ARPC4 – Actin-related protein 2/3 complex subunit 4 in Felis catus

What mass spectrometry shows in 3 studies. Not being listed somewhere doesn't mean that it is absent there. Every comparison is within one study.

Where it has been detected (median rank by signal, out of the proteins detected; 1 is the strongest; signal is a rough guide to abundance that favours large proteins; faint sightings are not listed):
  connective tissue	#300 of 1800 (1 study)
  oocytes	#420 of 3200 (1 study)
  blood serum	#360 of 1600 (1 study)